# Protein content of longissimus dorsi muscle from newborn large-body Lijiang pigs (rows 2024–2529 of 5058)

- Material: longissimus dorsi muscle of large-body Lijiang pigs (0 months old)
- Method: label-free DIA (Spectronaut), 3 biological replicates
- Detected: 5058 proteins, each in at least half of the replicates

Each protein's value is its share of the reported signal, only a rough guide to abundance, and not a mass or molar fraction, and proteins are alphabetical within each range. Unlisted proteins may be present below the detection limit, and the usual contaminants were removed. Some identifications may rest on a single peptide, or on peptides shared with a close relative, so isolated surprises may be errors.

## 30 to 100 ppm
Gene	Description
ABCA6	ATP binding cassette subfamily A member 6
ABCF1	ATP-binding cassette sub-family F member 1
ABHD16A	abhydrolase domain containing 16A, phospholipase
ABLIM1	actin binding LIM protein 1
ABRACL	ABRA C-terminal like
ACAA1	acetyl-CoA acyltransferase 1
ACAD10	acyl-CoA dehydrogenase family member 10
ACAT2	acetyl-CoA acetyltransferase 2
ACBD3	acyl-CoA binding domain containing 3
ACP2	acid phosphatase 2, lysosomal
ACSF2	acyl-CoA synthetase family member 2
ACSF3	acyl-CoA synthetase family member 3
ACTR10	Actin-related protein 10
ADD1	adducin 1
ADHFE1	alcohol dehydrogenase iron containing 1
ADIRF	adiposis regulatory factor
ADO	2-aminoethanethiol dioxygenase
AFM	afamin
ALDH5A1	aldehyde dehydrogenase 5 family member A1
ALYREF	Aly/REF export factor
ANKFY1	ankyrin repeat and FYVE domain containing 1
ANKRD1	ankyrin repeat domain 1
AP4S1	adaptor related protein complex 4 subunit sigma 1
APOM	Apolipoprotein M
APOOL	apolipoprotein O like
ARAF	A-Raf proto-onco, serine/threonine kinase
ARF5	ADP ribosylation factor 5
ARFGAP2	ADP ribosylation factor GTPase activating protein 2
ARL2	ADP ribosylation factor like GTPase 2
ARL3	ADP-ribosylation factor-like protein 3
ARMC10	armadillo repeat containing 10
ARMCX3	armadillo repeat containing X-linked 3
ARPC3	actin related protein 2/3 complex subunit 3
ARSA	arylsulfatase A
ASAH1	N-acylsphingosine amidohydrolase 1
ATP6V1B2	ATPase H+ transporting V1 subunit B2
ATP6V1F	ATPase H+ transporting V1 subunit F
ATXN2	ataxin 2
BAG2	BAG cochaperone 2
BAG5	BAG cochaperone 5
BAG6	BAG cochaperone 6
BAX	BCL2 associated X, apoptosis regulator
BCL2L13	BCL2 like 13
BLVRA	biliverdin reductase A
BOLA1	bolA family member 1
C9	complement C9
CARD19	caspase recruitment domain family member 19
CARNMT1	carnosine N-methyltransferase 1
CARS1	cysteinyl-tRNA synthetase 1
CASP3	caspase 3
CBFB	core-binding factor subunit beta
CBX3	chromobox 3
CCDC22	coiled-coil domain containing 22
CCDC6	coiled-coil domain containing 6
CCS	copper chaperone for superoxide dismutase
CD63	CD63 molecule
CDC37L1	cell division cycle 37 like 1, HSP90 cochaperone
CHD4	chromodomain helicase DNA binding protein 4
CHID1	chitinase domain containing 1
CHMP4B	charged multivesicular body protein 4B
CILP2	cartilage intermediate layer protein 2
CLASP2	cytoplasmic linker associated protein 2
CLIC2	chloride intracellular channel 2
CLINT1	clathrin interactor 1
CLPP	caseinolytic mitochondrial matrix peptidase proteolytic subunit
CNIH4	cornichon family AMPA receptor auxiliary protein 4
CNN1	calponin 1
CNRIP1	cannabinoid receptor interacting protein 1
COASY	Bifunctional coenzyme A synthase
COL11A2	collagen type XI alpha 2 chain
COL5A1	collagen type V alpha 1 chain
COLGALT1	collagen beta(1-O)galactosyltransferase 1
COMMD8	COMM domain containing 8
COPS5	COP9 signalosome subunit 5
COPS7A	COP9 signalosome subunit 7A
COPS8	COP9 signalosome subunit 8
COX4I2	cytochrome c oxidase subunit 4I2
CPLX1	complexin 1
CPOX	coproporphyrinogen oxidase
CPSF4	cleavage and polyadenylation specific factor 4
CRK	CRK proto-oncogene, adaptor protein
CRYBG3	crystallin beta-gamma domain containing 3
CSNK1D	casein kinase 1 delta
CSPG4	chondroitin sulfate proteoglycan 4
CTNNA1	catenin alpha 1
CTNNB1	catenin beta 1
CTSL	Procathepsin L
CUL1	cullin 1
CUL3	cullin 3
CUL4A	cullin 4A
CYFIP2	cytoplasmic FMR1 interacting protein 2
CYSTM1	cysteine rich transmembrane module containing 1
D2HGDH	D-2-hydroxyglutarate dehydrogenase
DAZAP1	DAZ associated protein 1
DCAF7	DDB1 and CUL4 associated factor 7
DCAF8	DDB1 and CUL4 associated factor 8
DCAKD	dephospho-CoA kinase domain containing
DCTN3	Dynactin subunit 3
DCUN1D4	defective in cullin neddylation 1 domain containing 4
DDA1	DET1 and DDB1 associated 1
DDX39A	DExD-box helicase 39A
DDX5	DEAD-box helicase 5
DEPTOR	DEP domain containing MTOR interacting protein
DHRS11	dehydrogenase/reductase 11
DIS3L2	DIS3 like 3'-5' exoribonuclease 2
DNAAF5	dynein axonemal assembly factor 5
DNAJA3	DnaJ heat shock protein family (Hsp40) member A3
DNAJB6	DnaJ heat shock protein family (Hsp40) member B6
DNPH1	2'-deoxynucleoside 5'-phosphate N-hydrolase 1
DOHH	deoxyhypusine hydroxylase
DPH5	diphthamide biosynthesis 5
DRG1	developmentally regulated GTP binding protein 1
DRG2	developmentally regulated GTP binding protein 2
DSP	desmoplakin
DUSP29	dual specificity phosphatase 29
ECHDC1	ethylmalonyl-CoA decarboxylase 1
ECHDC3	enoyl-CoA hydratase domain containing 3
EEA1	early endosome antigen 1
EHHADH	enoyl-CoA hydratase and 3-hydroxyacyl CoA dehydrogenase
EIF1AX	eukaryotic translation initiation factor 1A X-linked
EIF2A	eukaryotic translation initiation factor 2A
EIF2B3	eukaryotic translation initiation factor 2B subunit gamma
EIF2B5	eukaryotic translation initiation factor 2B subunit epsilon
EIF4G3	eukaryotic translation initiation factor 4 gamma 3
ELN	elastin
ELP1	elongator acetyltransferase complex subunit 1
EMILIN2	elastin microfibril interfacer 2
EMILIN3	elastin microfibril interfacer 3
ENDOG	endonuclease G
ENG	endoglin
ENPEP	glutamyl aminopeptidase
ENPP1	ectonucleotide pyrophosphatase/phosphodiesterase 1
ENSSSCP00000002694.5	
ENSSSCP00000002865.4	junctophilin 3
ENSSSCP00000005995.4	actin related protein 2/3 complex subunit 5 like
ENSSSCP00000006390.2	N-terminal glutamine amidase 1
ENSSSCP00000008354.3	
ENSSSCP00000014875.5	guanylate kinase 1
ENSSSCP00000014963.3	basic transcription factor 3
ENSSSCP00000015958.5	
ENSSSCP00000017534.4	
ENSSSCP00000018205.3	cytoglobin
ENSSSCP00000019598.2	
ENSSSCP00000020042.1	
ENSSSCP00000020127.3	
ENSSSCP00000025027.3	chromosome 6 C1orf50 homolog
ENSSSCP00000025461.3	
ENSSSCP00000026521.2	UBX domain protein 7
ENSSSCP00000029237.3	mitochondrial antiviral signaling protein
ENSSSCP00000030001.1	
ENSSSCP00000031641.2	eukaryotic translation initiation factor 2B subunit alpha
ENSSSCP00000032672.1	
ENSSSCP00000036848.3	CUGBP Elav-like family member 2
ENSSSCP00000036993.1	
ENSSSCP00000042683.1	
ENSSSCP00000044154.2	
ENSSSCP00000044712.2	
ENSSSCP00000046689.2	ubiquitin related modifier 1
ENSSSCP00000048536.2	syndecan 4
ENSSSCP00000051480.1	
ENSSSCP00000052033.2	
ENSSSCP00000052067.2	
ENSSSCP00000052927.1	
ENSSSCP00000054557.1	
ENSSSCP00000055026.2	
ENSSSCP00000056085.3	
ENSSSCP00000057256.1	
ENSSSCP00000058333.1	
ENSSSCP00000060053.2	
ENSSSCP00000070684.1	G protein subunit gamma 2
ENSSSCP00000070694.2	
ENSSSCP00000076471.1	
ENSSSCP00000077573.1	
ENSSSCP00000080434.1	
ENSSSCP00000080641.1	
ENY2	ENY2 transcription and export complex 2 subunit
EPM2A	EPM2A glucan phosphatase, laforin
EPN2	epsin 2
EPS15	epidermal growth factor receptor pathway substrate 15
ERGIC1	endoplasmic reticulum-golgi intermediate compartment 1
ERI3	ERI1 exoribonuclease family member 3
FADD	Fas associated via death domain
FAF1	Fas associated factor 1
FAM151B	family with sequence similarity 151 member B
FASN	fatty acid synthase
FBLN2	fibulin 2
FBXO7	F-box protein 7
FCGRT	Fc gamma receptor and transporter
FCN2	ficolin 2
FITM2	fat storage inducing transmembrane protein 2
FLII	FLII actin remodeling protein
FN3K	fructosamine 3 kinase
FNTA	farnesyltransferase, CAAX box, alpha
FOLR2	folate receptor beta
FUBP3	far upstream element binding protein 3
FUS	FUS RNA binding protein
FXR2	FMR1 autosomal homolog 2
FYTTD1	forty-two-three domain containing 1
G3BP2	G3BP stress granule assembly factor 2
G6PD	glucose-6-phosphate dehydrogenase
GABRA3	gamma-aminobutyric acid type A receptor subunit alpha3
GAMT	guanidinoacetate N-methyltransferase
GBF1	golgi brefeldin A resistant guanine nucleotide exchange factor 1
GCLM	glutamate-cysteine ligase modifier subunit
GFM1	G elongation factor mitochondrial 1
GNAI1	G protein subunit alpha i1
GNAQ	Guanine nucleotide-binding protein G(q) subunit alpha
GNB4	G protein subunit beta 4
GNPDA1	glucosamine-6-phosphate deaminase 1
GOLGB1	golgin B1
GOLIM4	golgi integral membrane protein 4
GOLT1B	golgi transport 1B
GPHN	gephyrin
GPX1	glutathione peroxidase 1
GPX4	Phospholipid hydroperoxide glutathione peroxidase
GRIPAP1	GRIP1 associated protein 1
GSK3A	glycogen synthase kinase 3 alpha
GSR	glutathione-disulfide reductase
GSTA4	glutathione S-transferase alpha 4
GUCY1B1	guanylate cyclase 1 soluble subunit beta 1
GYG2	glycogenin 2
HACD1	3-hydroxyacyl-CoA dehydratase 1
HDDC2	HD domain containing 2
HDHD5	haloacid dehalogenase like hydrolase domain containing 5
HEATR1	HEAT repeat containing 1
HERC4	HECT and RLD domain containing E3 ubiquitin protein ligase 4
HGS	hepatocyte growth factor-regulated tyrosine kinase substrate
HIF1AN	hypoxia inducible factor 1 subunit alpha inhibitor
HIGD1A	HIG1 hypoxia inducible domain family member 1A
HK2	hexokinase 2
HMOX2	heme oxygenase 2
HNRNPUL1	heteroous nuclear ribonucleoprotein U like 1
HOOK3	hook microtubule tethering protein 3
HSPA1L	heat shock protein family A (Hsp70) member 1 like
HYOU1	hypoxia up-regulated 1
IER3IP1	immediate early response 3 interacting protein 1
IGDCC4	immunoglobulin superfamily DCC subclass member 4
IGF2R	insulin like growth factor 2 receptor
ILKAP	ILK associated serine/threonine phosphatase
INPPL1	inositol polyphosphate phosphatase like 1
ISCA2	iron-sulfur cluster assembly 2
ITGB1BP2	integrin subunit beta 1 binding protein 2
ITM2B	integral membrane protein 2B
IVNS1ABP	influenza virus NS1A binding protein
JPT2	Jupiter microtubule associated homolog 2
JUN	Jun proto-oncogene, AP-1 transcription factor subunit
KANK3	KN motif and ankyrin repeat domains 3
KRT8	keratin 8
L2HGDH	L-2-hydroxyglutarate dehydrogenase
LAMP1	lysosomal associated membrane protein 1
LAMTOR5	Ragulator complex protein LAMTOR5
LAP3	Cytosol aminopeptidase
LARP1	La ribonucleoprotein 1, translational regulator
LARS1	leucyl-tRNA synthetase 1
LBR	lamin B receptor
LCP1	lymphocyte cytosolic protein 1
LGALS3	galectin 3
LRPAP1	LDL receptor related protein associated protein 1
LRRC39	leucine rich repeat containing 39
LUC7L2	LUC7 like 2, pre-mRNA splicing factor
LXN	latexin
LYVE1	lymphatic vessel endothelial hyaluronan receptor 1
MAP1LC3A	microtubule associated protein 1 light chain 3 alpha
MAP2K6	mitogen-activated protein kinase kinase 6
MAPK14	mitogen-activated protein kinase 14
MAPKAPK2	MAPK activated protein kinase 2
MAPRE3	microtubule associated protein RP/EB family member 3
MARCKSL1	MARCKS like 1
MARS1	methionyl-tRNA synthetase 1
MBNL1	muscleblind like splicing regulator 1
MCCC1	methylcrotonyl-CoA carboxylase subunit 1
ME1	malic enzyme 1
MEF2D	myocyte enhancer factor 2D
MESD	mesoderm development LRP chaperone
METAP1	methionyl aminopeptidase 1
METAP2	methionyl aminopeptidase 2
MFGE8	milk fat globule EGF and factor V/VIII domain containing
MFSD10	major facilitator superfamily domain containing 10
MMRN2	multimerin 2
MRC2	mannose receptor C type 2
MRPL24	mitochondrial ribosomal protein L24
MRPL41	mitochondrial ribosomal protein L41
MRPL49	mitochondrial ribosomal protein L49
MRPS36	mitochondrial ribosomal protein S36
MT2A	Metallothionein-2A
MTCH1	mitochondrial carrier 1
MTHFD2	methylenetetrahydrofolate dehydrogenase (NADP+ dependent) 2, methenyltetrahydrofolate cyclohydrolase
MTMR8	myotubularin related protein 8
MTUS2	microtubule associated scaffold protein 2
MVP	major vault protein
MYCBP	MYC binding protein
MYEF2	myelin expression factor 2
MYG1	MYG1 exonuclease
MYO18B	myosin XVIIIB
MYOF	myoferlin
NAA10	N-alpha-acetyltransferase 10, NatA catalytic subunit
NAGA	alpha-N-acetylgalactosaminidase
NAGLU	N-acetyl-alpha-glucosaminidase
NAPG	NSF attachment protein gamma
NCAM1	neural cell adhesion molecule 1
NCBP1	nuclear cap binding protein subunit 1
NCLN	nicalin
NDUFC1	NADH:ubiquinone oxidoreductase subunit C1
NEK9	NIMA related kinase 9
NFYB	nuclear transcription factor Y subunit beta
NFYC	nuclear transcription factor Y subunit gamma
NGLY1	N-glycanase 1
NMT1	N-myristoyltransferase 1
NOP56	NOP56 ribonucleoprotein
NOVA2	NOVA alternative splicing regulator 2
NPTN	neuroplastin
NRP1	neuropilin 1
NSF	N-ethylmaleimide sensitive factor, vesicle fusing ATPase
NSUN2	NOP2/Sun RNA methyltransferase 2
NT5C2	5'-nucleotidase, cytosolic II
NT5E	5'-nucleotidase ecto
NTMT1	N-terminal Xaa-Pro-Lys N-methyltransferase 1
NUDT9	nudix hydrolase 9
NUP85	nucleoporin 85
OLFML3	olfactomedin like 3
OPLAH	5-oxoprolinase, ATP-hydrolysing
OSGEP	O-sialoglycoprotein endopeptidase
PACSIN2	protein kinase C and casein kinase substrate in neurons 2
PAIP1	poly(A) binding protein interacting protein 1
PALM2AKAP2	PALM2-AKAP2 fusion
PALMD	palmdelphin
PCYT1A	phosphate cytidylyltransferase 1A, choline
PCYT2	phosphate cytidylyltransferase 2, ethanolamine
PDCD10	programmed cell death 10
PDK4	pyruvate dehydrogenase kinase 4
PDLIM4	PDZ and LIM domain 4
PDP1	pyruvate dehydrogenase phosphatase catalytic subunit 1
PDXDC1	pyridoxal dependent decarboxylase domain containing 1
PFDN4	prefoldin subunit 4
PFKP	phosphofructokinase, platelet
PHLDB1	pleckstrin homology like domain family B member 1
PIGK	phosphatidylinositol glycan anchor biosynthesis class K
PIP4K2A	phosphatidylinositol-5-phosphate 4-kinase type 2 alpha
PIP4K2B	phosphatidylinositol-5-phosphate 4-kinase type 2 beta
PITRM1	pitrilysin metallopeptidase 1
PLCD1	phospholipase C delta 1
PLCD4	phospholipase C delta 4
PLD3	phospholipase D family member 3
PLEKHF1	pleckstrin homology and FYVE domain containing 1
PLVAP	plasmalemma vesicle associated protein
PMPCB	peptidase, mitochondrial processing subunit beta
PNPLA2	patatin like phospholipase domain containing 2
PNPO	pyridoxamine 5'-phosphate oxidase
POGLUT3	protein O-glucosyltransferase 3
POLR2I	DNA-directed RNA polymerase II subunit RPB9
POR	cytochrome p450 oxidoreductase
PPIH	peptidylprolyl isomerase H
PPM1A	protein phosphatase, Mg2+/Mn2+ dependent 1A
PPM1F	protein phosphatase, Mg2+/Mn2+ dependent 1F
PPP1CC	protein phosphatase 1 catalytic subunit gamma
PPP1R8	protein phosphatase 1 regulatory subunit 8
PPP2CB	protein phosphatase 2 catalytic subunit beta
PPP2R5A	protein phosphatase 2 regulatory subunit B'alpha
PPP5C	protein phosphatase 5 catalytic subunit
PREB	prolactin regulatory element binding
PREPL	prolyl endopeptidase like
PRKAR2B	protein kinase cAMP-dependent type II regulatory subunit beta
PRKG1	protein kinase cGMP-dependent 1
PRPF4B	pre-mRNA processing factor 4B
PRPF8	pre-mRNA processing factor 8
PRRC1	proline rich coiled-coil 1
PSME2	proteasome activator subunit 2
PTPN11	protein tyrosine phosphatase non-receptor type 11
PTX3	pentraxin 3
PYGL	glycogen phosphorylase L
RAP1GDS1	Rap1 GTPase-GDP dissociation stimulator 1
RBFOX2	RNA binding fox-1 homolog 2
RDH13	retinol dehydrogenase 13
RER1	retention in endoplasmic reticulum sorting receptor 1
RFTN1	raftlin, lipid raft linker 1
RNASE4	ribonuclease A family member 4
RNF123	ring finger protein 123
RO60	Ro60, Y RNA binding protein
ROMO1	reactive oxygen species modulator 1
RPL7L1	Large ribosomal subunit protein uL30
RPS16	ribosomal protein S16
RPS17	Small ribosomal subunit protein eS17
RRAGA	Ras related GTP binding A
RSL1D1	ribosomal L1 domain containing 1
SACS	sacsin molecular chaperone
SAE1	SUMO1 activating enzyme subunit 1
SCFD1	sec1 family domain containing 1
SCN3A	sodium voltage-gated channel alpha subunit 3
SCOC	short coiled-coil protein
SEC13	SEC13 homolog, nuclear pore and COPII coat complex component
SEC61B	SEC61 translocon subunit beta
SERPINA6	serpin family A member 6
SERPINA7	serpin family A member 7
SF3A1	splicing factor 3a subunit 1
SF3B5	splicing factor 3b subunit 5
SF3B6	splicing factor 3b subunit 6
SH3GL1	SH3 domain containing GRB2 like 1, endophilin A2
SH3KBP1	SH3 domain containing kinase binding protein 1
SIRT2	sirtuin 2
SIRT3	sirtuin 3
SIRT5	sirtuin 5
SLC25A46	solute carrier family 25 member 46
SLC27A1	solute carrier family 27 member 1
SLC3A2	solute carrier family 3 member 2
SLC44A2	solute carrier family 44 member 2
SLC9A3R2	SLC9A3 regulator 2
SLK	STE20 like kinase
SMAD3	Mothers against decapentaplegic homolog 3
SMC1A	structural maintenance of chromosomes 1A
SMC3	structural maintenance of chromosomes 3
SMDT1	single-pass membrane protein with aspartate rich tail 1
SMUG1	single-strand-selective monofunctional uracil-DNA glycosylase 1
SMYD2	SET and MYND domain containing 2
SNRNP70	small nuclear ribonucleoprotein U1 subunit 70
SNRPN	small nuclear ribonucleoprotein polypeptide N
SNX2	sorting nexin 2
SNX27	sorting nexin 27
SNX9	sorting nexin 9
SORBS2	sorbin and SH3 domain containing 2
SPG7	SPG7 matrix AAA peptidase subunit, paraplegin
SPTA1	spectrin alpha, erythrocytic 1
SRM	spermidine synthase
SRPRB	SRP receptor subunit beta
SRRM2	serine/arginine repetitive matrix 2
SRRT	serrate, RNA effector molecule
SRSF9	serine and arginine rich splicing factor 9
STAU1	staufen double-stranded RNA binding protein 1
STT3B	STT3 oligosaccharyltransferase complex catalytic subunit B
STX12	syntaxin 12
STX4	syntaxin 4
SUMO1	Small ubiquitin-related modifier 1
SWAP70	switching B cell complex subunit SWAP70
SYNC	syncoilin, intermediate filament protein
TBC1D17	TBC1 domain family member 17
TBC1D4	TBC1 domain family member 4
TBCC	tubulin folding cofactor C
TCEA1	transcription elongation factor A1
TFRC	transferrin receptor
TGFB1I1	transforming growth factor beta 1 induced transcript 1
THNSL2	threonine synthase like 2
THRAP3	thyroid hormone receptor associated protein 3
THUMPD1	THUMP domain containing 1
TIMM23B	translocase of inner mitochondrial membrane 23 homolog B
TMBIM6	transmembrane BAX inhibitor motif containing 6
TMEM177	transmembrane protein 177
TMEM263	transmembrane protein 263
TMX3	thioredoxin related transmembrane protein 3
TMX4	thioredoxin related transmembrane protein 4
TNC	tenascin C
TNMD	tenomodulin
TNPO2	transportin 2
TPK1	thiamin pyrophosphokinase 1
TPRKB	TP53RK binding protein
TRAPPC3	trafficking protein particle complex subunit 3
TRAPPC5	trafficking protein particle complex subunit 5
TRIM63	tripartite motif containing 63
TRMT112	tRNA methyltransferase activator subunit 11-2
TSC22D4	TSC22 domain family member 4
TTR	transthyretin
TUBG1	tubulin gamma 1
TXLNA	taxilin alpha
TXNDC12	thioredoxin domain containing 12
TXNRD2	thioredoxin reductase 2
UACA	uveal autoantigen with coiled-coil domains and ankyrin repeats
UBA5	ubiquitin like modifier activating enzyme 5
UBAP2	ubiquitin associated protein 2
UBE2V1	ubiquitin conjugating enzyme E2 V1
UBL5	ubiquitin like 5
UBQLN2	ubiquilin 2
UBR4	ubiquitin protein ligase E3 component n-recognin 4
UBXN1	UBX domain protein 1
UCHL1	Ubiquitin carboxyl-terminal hydrolase isozyme L1
UCHL5	ubiquitin C-terminal hydrolase L5
UFL1	UFM1 specific ligase 1
USP10	ubiquitin specific peptidase 10
USP7	ubiquitin specific peptidase 7
USP9X	ubiquitin specific peptidase 9 X-linked
VPS25	vacuolar protein sorting 25 homolog
VWF	von Willebrand factor
WARS1	tryptophanyl-tRNA synthetase 1
WASL	WASP like actin nucleation promoting factor
WDR37	WD repeat domain 37
WDR44	WD repeat domain 44
WDR82	WD repeat domain 82
WIPI2	WD repeat domain, phosphoinositide interacting 2
XPO5	exportin 5
YAP1	Yes1 associated transcriptional regulator
ZRANB2	zinc finger RANBP2-type containing 2

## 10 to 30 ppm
Gene name	Description
ADPRH	ADP-ribosylarginine hydrolase
AIMP2	aminoacyl tRNA synthetase complex interacting multifunctional protein 2
ART5	ADP-ribosyltransferase 5
ATL2	atlastin GTPase 2
BUB3	BUB3 mitotic checkpoint protein
CA14	carbonic anhydrase 14
CNOT9	CCR4-NOT transcription complex subunit 9
CPNE1	copine 1
ENSSSCP00000035711.2	myosin light chain 1
GTF2A1	ral transcription factor IIA subunit 1
H6PD	hexose-6-phosphate dehydrogenase/glucose 1-dehydrogenase
HSD17B12	hydroxysteroid 17-beta dehydrogenase 12
IRF2BP2	interferon regulatory factor 2 binding protein 2
ITGAV	integrin subunit alpha V
LOX	lysyl oxidase
MRPS23	mitochondrial ribosomal protein S23
TACO1	translational activator of cytochrome c oxidase I
TIMM8B	translocase of inner mitochondrial membrane 8 homolog B